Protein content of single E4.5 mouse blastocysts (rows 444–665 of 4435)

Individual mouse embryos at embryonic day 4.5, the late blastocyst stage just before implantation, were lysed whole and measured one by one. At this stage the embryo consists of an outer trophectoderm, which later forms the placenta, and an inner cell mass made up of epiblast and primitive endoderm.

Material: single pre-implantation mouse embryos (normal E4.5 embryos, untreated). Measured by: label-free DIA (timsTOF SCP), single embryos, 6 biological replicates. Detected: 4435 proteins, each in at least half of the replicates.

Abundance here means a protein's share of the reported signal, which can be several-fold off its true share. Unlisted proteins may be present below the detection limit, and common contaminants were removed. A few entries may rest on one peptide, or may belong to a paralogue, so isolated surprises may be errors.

Catenin alpha-1 (Ctnna1): 440 ppm; Transforming protein RhoA (Rhoa): 440 ppm; Isocitrate dehydrogenase [NAD] subunit, mitochondrial (Idh3b): 440 ppm; rRNA 2'-O-methyltransferase fibrillarin (Fbl): 430 ppm; Annexin A11 (Anxa11): 430 ppm; Cytochrome c oxidase subunit 7A2, mitochondrial (Cox7a2): 430 ppm; 26S proteasome regulatory subunit 6B (Psmc4): 430 ppm; Mitotic checkpoint protein BUB3 (Bub3): 430 ppm; Thimet oligopeptidase (Thop1): 420 ppm; Heat shock 70 kDa protein 4 (Hspa4): 420 ppm; Phosphoribosyl pyrophosphate synthase-associated protein 1 (Prpsap1): 420 ppm; Serine hydroxymethyltransferase, mitochondrial (Shmt2): 420 ppm; Eukaryotic translation initiation factor 4E (Eif4e): 420 ppm; Dolichyl-diphosphooligosaccharide--protein glycosyltransferase 48 kDa subunit (Ddost): 420 ppm; Dynactin subunit 1 (Dctn1): 420 ppm; Matrin-3 (Matr3): 420 ppm; Phosphomannomutase 2 (Pmm2): 420 ppm; SUMO-activating enzyme subunit 2 (Uba2): 410 ppm; Eukaryotic peptide chain release factor GTP-binding subunit ERF3A (Gspt1): 410 ppm; Protein phosphatase 1 regulatory subunit 12A (Ppp1r12a): 410 ppm; Macrophage migration inhibitory factor (Mif): 410 ppm; Radixin (Rdx): 410 ppm; Staphylococcal nuclease domain-containing protein 1 (Snd1): 410 ppm; Microtubule-associated protein 4 (Map4): 410 ppm; Gelsolin (Gsn): 410 ppm; Eukaryotic translation initiation factor 5 (Eif5): 400 ppm; RNA-binding protein 14 (Rbm14): 400 ppm; Acireductone dioxygenase (Adi1): 400 ppm; 4-trimethylaminobutyraldehyde dehydrogenase (Aldh9a1): 400 ppm.
Nucleolar protein 56 (Nop56): 400 ppm; Adenine phosphoribosyltransferase (Aprt): 400 ppm; DNA (cytosine-5)-methyltransferase 3-like (Dnmt3l): 400 ppm; Nucleolar and coiled-body phosphoprotein 1 (Nolc1): 400 ppm; START domain-containing protein 10 (Stard10): 400 ppm; Heat shock protein 105 kDa (Hsph1): 400 ppm; ATP synthase F(0) complex subunit f, mitochondrial (Atp5mf): 400 ppm; T-complex protein 1 subunit alpha (Tcp1): 400 ppm; Adenylate kinase 4, mitochondrial (Ak4): 400 ppm; DNA replication licensing factor MCM3 (Mcm3): 390 ppm; NudC domain-containing protein 2 (Nudcd2): 390 ppm; Bifunctional glutamate/proline--tRNA ligase (Eprs1): 390 ppm; LIM domain and actin-binding protein 1 (Lima1): 390 ppm; Lactoylglutathione lyase (Glo1): 390 ppm; Ras-related protein R-Ras2 (Rras2): 390 ppm; Gem-associated protein 5 (Gemin5): 390 ppm; Small ribosomal subunit protein uS3 (Rps3): 390 ppm; Ras-related protein Rab-18 (Rab18): 390 ppm; Protein phosphatase 1 regulatory subunit 7 (Ppp1r7): 390 ppm; Glycerol-3-phosphate dehydrogenase, mitochondrial (Gpd2): 390 ppm; ATPase inhibitor, mitochondrial (Atp5if1): 390 ppm; Small ribosomal subunit protein uS13 (Rps18): 380 ppm; Alpha-actinin-1 (Actn1): 380 ppm; Transcription elongation factor A protein 1 (Tcea1): 380 ppm; Small ribosomal subunit protein uS15 (Rps13): 380 ppm; Small glutamine-rich tetratricopeptide repeat-containing protein alpha (Sgta): 380 ppm; 14-3-3 protein epsilon (Ywhae): 380 ppm; Craniofacial development protein 1 (Cfdp1): 380 ppm; Rho GTPase-activating protein 1 (Arhgap1): 380 ppm.
Protein RCC2 (Rcc2): 380 ppm; Synaptic vesicle membrane protein VAT-1 homolog (Vat1): 380 ppm; Osteoclast-stimulating factor 1 (Ostf1): 380 ppm; Small ribosomal subunit protein eS25 (Rps25): 380 ppm; Endoribonuclease LACTB2 (Lactb2): 370 ppm; BolA-like protein 2 (Bola2): 370 ppm; Tight junction protein 2 (Tjp2): 370 ppm; Jupiter microtubule associated homolog 2 (Jpt2): 370 ppm; S-adenosylmethionine synthase isoform type-2 (Mat2a): 370 ppm; Serine/arginine repetitive matrix protein 2 (Srrm2): 370 ppm; Succinate--CoA ligase [GDP-forming] subunit beta, mitochondrial (Suclg2): 370 ppm; Phenylalanine--tRNA ligase beta subunit (Farsb): 370 ppm; Lysosomal phospholipase A and acyltransferase (Pla2g15): 370 ppm; N-acetylneuraminate-9-phosphate synthase (Nans): 370 ppm; Ras-related protein Rab-6A (Rab6a): 370 ppm; Paraspeckle component 1 (Pspc1): 370 ppm; DNA-directed RNA polymerases I and III subunit RPAC1 (Polr1c): 370 ppm; Membrane-associated progesterone receptor component 1 (Pgrmc1): 370 ppm; WD repeat-containing protein 81 (Wdr81): 370 ppm; Thioredoxin domain-containing protein 12 (Txndc12): 370 ppm; LINE-1 type transposase domain-containing protein 1 (L1td1): 360 ppm; 6-phosphogluconolactonase (Pgls): 360 ppm; Catenin delta-1 (Ctnnd1): 360 ppm; Ubiquitin carboxyl-terminal hydrolase 5 (Usp5): 360 ppm; Glutathione synthetase (Gss): 360 ppm; Caprin-1 (Caprin1): 360 ppm; Hyaluronan synthase 1 (Has1): 360 ppm, found in 5 of 6; Hypoxanthine-guanine phosphoribosyltransferase (Hprt1): 360 ppm; Peptidyl-prolyl cis-trans isomerase FKBP3 (Fkbp3): 360 ppm.
Ubiquitin carboxyl-terminal hydrolase 14 (Usp14): 360 ppm; U6 snRNA-associated Sm-like protein LSm7 (Lsm7): 360 ppm; Proteasome activator complex subunit 3 (Psme3): 360 ppm; Protein CutA (Cuta): 360 ppm; Xaa-Pro aminopeptidase 1 (Xpnpep1): 360 ppm; Sorcin (Sri): 360 ppm; Transcription factor BTF3 (Btf3): 360 ppm; Oxaloacetate tautomerase Fahd2a, mitochondrial (Fahd2a): 350 ppm; Major vault protein (Mvp): 350 ppm; Fructose-1,6-bisphosphatase isozyme 2 (Fbp2): 350 ppm; Dihydrolipoyllysine-residue acetyltransferase component of pyruvate dehydrogenase complex, mitochondrial (Dlat): 350 ppm; Dihydrofolate reductase (Dhfr): 350 ppm; Gamma-aminobutyric acid receptor-associated protein-like 2 (Gabarapl2): 350 ppm; Eukaryotic translation initiation factor 1A (Eif1a): 350 ppm; Heat shock protein 75 kDa, mitochondrial (Trap1): 350 ppm; Mitochondrial import inner membrane translocase subunit TIM50 (Timm50): 350 ppm; GMP synthase [glutamine-hydrolyzing] (Gmps): 350 ppm; Small ribosomal subunit protein uS8 (Rps15a): 350 ppm; Ras-related protein Rab-5C (Rab5c): 350 ppm; Small nuclear ribonucleoprotein E (Snrpe): 350 ppm; Prostamide/prostaglandin F synthase (Prxl2b): 340 ppm; Serine hydroxymethyltransferase, cytosolic (Shmt1): 340 ppm; Eukaryotic translation initiation factor 3 subunit A (Eif3a): 340 ppm; Septin-7 (Septin7): 340 ppm; Casein kinase II subunit alpha (Csnk2a1): 340 ppm; AP-2 complex subunit beta (Ap2b1): 340 ppm; Cytochrome c1, heme protein, mitochondrial (Cyc1): 340 ppm; Poly(rC)-binding protein 2 (Pcbp2): 340 ppm; NADH dehydrogenase [ubiquinone] 1 alpha subcomplex subunit 13 (Ndufa13): 340 ppm.
SH3 domain-binding glutamic acid-rich-like protein 3 (Sh3bgrl3): 340 ppm; Lambda-crystallin homolog (Cryl1): 340 ppm; Echinoderm microtubule-associated protein-like 6 (Eml6): 340 ppm, found in 5 of 6; 26S proteasome regulatory subunit 7 (Psmc2): 340 ppm; Heterogeneous nuclear ribonucleoprotein D-like (Hnrnpdl): 340 ppm; Succinate--CoA ligase [ADP/GDP-forming] subunit alpha, mitochondrial (Suclg1): 340 ppm; Lysine--tRNA ligase (Kars1): 340 ppm; Polyadenylate-binding protein 2 (Pabpn1): 340 ppm; Proteasome subunit beta type-1 (Psmb1): 340 ppm; Acyl-coenzyme A thioesterase 2, mitochondrial (Acot2): 340 ppm; GrpE protein homolog 1, mitochondrial (Grpel1): 330 ppm; Serine/threonine-protein kinase PAK 2 (Pak2): 330 ppm; Treacle protein (Tcof1): 330 ppm; GTPase NRas (Nras): 330 ppm; UDP-N-acetylhexosamine pyrophosphorylase-like protein 1 (Uap1l1): 330 ppm; PHD finger-like domain-containing protein 5A (Phf5a): 330 ppm; ADP/ATP translocase 2 (Slc25a5): 330 ppm; SUMO-activating enzyme subunit 1 (Sae1): 330 ppm; Myosin light chain 3 (Myl3): 330 ppm, found in 4 of 6; Polyadenylate-binding protein (Pabpc4): 330 ppm; MARCKS-related protein (Marcksl1): 330 ppm; Serine/threonine-protein phosphatase 2A 65 kDa regulatory subunit A alpha isoform (Ppp2r1a): 330 ppm; Pre-mRNA-processing factor 19 (Prpf19): 330 ppm; Prefoldin subunit 1 (Pfdn1): 330 ppm; Guanine nucleotide exchange factor MSS4 (Rabif): 330 ppm; Ras-related protein Rab-9A (Rab9a): 330 ppm; Ras GTPase-activating-like protein IQGAP1 (Iqgap1): 320 ppm; Histidine--tRNA ligase, cytoplasmic (Hars1): 320 ppm; Prosaposin (Psap): 320 ppm.
Serpin H1 (Serpinh1): 320 ppm; CD2-associated protein (Cd2ap): 320 ppm; Peptidyl-prolyl cis-trans isomerase D (Ppid): 320 ppm; Serine/threonine-protein phosphatase PP1-beta catalytic subunit (Ppp1cb): 320 ppm; Microtubule-associated protein RP/EB family member 1 (Mapre1): 320 ppm; Dipeptidyl peptidase 1 (Ctsc): 320 ppm; NADH-ubiquinone oxidoreductase 75 kDa subunit, mitochondrial (Ndufs1): 320 ppm; Ubiquitin-fold modifier 1 (Ufm1): 320 ppm; Vesicle-associated membrane protein 8 (Vamp8): 320 ppm; Threonine--tRNA ligase 1, cytoplasmic (Tars1): 320 ppm; Peptidyl-prolyl cis-trans isomerase NIMA-interacting 1 (Pin1): 320 ppm; Eukaryotic translation initiation factor 3 subunit E (Eif3e): 320 ppm; DnaJ homolog subfamily C member 8 (Dnajc8): 320 ppm; Ran GTPase-activating protein 1 (Rangap1): 320 ppm; 26S proteasome non-ATPase regulatory subunit 7 (Psmd7): 320 ppm; C-terminal-binding protein 2 (Ctbp2): 320 ppm; Eukaryotic translation initiation factor 3 subunit K (Eif3k): 320 ppm; Large ribosomal subunit protein uL3 (Rpl3): 320 ppm; Cleavage stimulation factor subunit 2 (Cstf2): 310 ppm; Double-stranded RNA-specific adenosine deaminase (Adar): 310 ppm; Polymerase (RNA) II (DNA directed) polypeptide M (Polr2m): 310 ppm; Refilin-B (Rflnb): 310 ppm; Elongin-B (Elob): 310 ppm; Large ribosomal subunit protein uL22 (Rpl17): 310 ppm; Inosine triphosphate pyrophosphatase (Itpa): 310 ppm; Actin-related protein 2/3 complex subunit 2 (Arpc2): 310 ppm; Small ribosomal subunit protein uS7 (Rps5): 310 ppm; Calponin-2 (Cnn2): 310 ppm; 3-ketoacyl-CoA thiolase A, peroxisomal (Acaa1a): 310 ppm.
6-phosphogluconate dehydrogenase, decarboxylating (Pgd): 310 ppm; Small nuclear ribonucleoprotein-associated protein B (Snrpb): 310 ppm; Fragile X messenger ribonucleoprotein 1 (Fmr1): 310 ppm; V-type proton ATPase subunit H (Atp6v1h): 310 ppm; Eukaryotic initiation factor 4A-III (Eif4a3): 310 ppm; Twinfilin-1 (Twf1): 310 ppm; Eukaryotic translation initiation factor 3 subunit H (Eif3h): 310 ppm; FACT complex subunit SSRP1 (Ssrp1): 310 ppm; Dynein light chain roadblock-type 1 (Dynlrb1): 310 ppm; Plectin (Plec): 300 ppm; SWI/SNF complex subunit SMARCC1 (Smarcc1): 300 ppm; E3 ubiquitin-protein ligase NEDD4-like (Nedd4l): 300 ppm; SUMO-conjugating enzyme UBC9 (Ube2i): 300 ppm; Splicing factor 3B subunit 3 (Sf3b3): 300 ppm; Aldehyde dehydrogenase, mitochondrial (Aldh2): 300 ppm; Biliverdin reductase A (Blvra): 300 ppm; Hexokinase-2 (Hk2): 300 ppm; Choline dehydrogenase, mitochondrial (Chdh): 300 ppm; Cytochrome b-c1 complex subunit 9 (Uqcr10): 300 ppm; Elongin B-like (Elobl): 300 ppm; N-acetylneuraminate lyase (Npl): 300 ppm; Echinoderm microtubule-associated protein-like 5 (Eml5): 300 ppm; Small nuclear ribonucleoprotein Sm D1 (Snrpd1): 300 ppm; Ectonucleoside triphosphate diphosphohydrolase 1 (Entpd1): 300 ppm; Phosphoribosylformylglycinamidine synthase (Pfas): 300 ppm; DNA replication licensing factor MCM2 (Mcm2): 300 ppm; Protein NipSnap homolog 1 (Nipsnap1): 300 ppm; 1-phosphatidylinositol 4,5-bisphosphate phosphodiesterase delta-1 (Plcd1): 300 ppm; Myelin expression factor 2 (Myef2): 300 ppm.
WAS/WASL-interacting protein family member 1 (Wipf1): 300 ppm; Vacuolar protein sorting-associated protein 26A (Vps26a): 300 ppm; ATP synthase F(1) complex subunit gamma, mitochondrial (Atp5f1c): 300 ppm; Cytochrome c oxidase subunit NDUFA4 (Ndufa4): 300 ppm; Costars family protein ABRACL (Abracl): 300 ppm; Dynamin-1-like protein (Dnm1l): 300 ppm; Lupus La protein homolog (Ssb): 300 ppm; Polypyrimidine tract-binding protein 3 (Ptbp3): 300 ppm; Proteasome subunit alpha type-7 (Psma7): 290 ppm; Tumor protein D52 (Tpd52): 290 ppm; Polyglutamine-binding protein 1 (Pqbp1): 290 ppm; 26S proteasome non-ATPase regulatory subunit 2 (Psmd2): 290 ppm; Nascent polypeptide-associated complex subunit alpha, muscle-specific form (Naca): 290 ppm; Mannose-1-phosphate guanylyltransferase catalytic subunit beta (Gmppb): 290 ppm; T-complex protein 1 subunit eta (Cct7): 290 ppm; 26S proteasome regulatory subunit 10B (Psmc6): 290 ppm; Protein phosphatase 1G (Ppm1g): 290 ppm; DNA-directed RNA polymerases I, II, and III subunit RPABC1 (Polr2e): 290 ppm; Phosphoserine phosphatase (Psph): 290 ppm.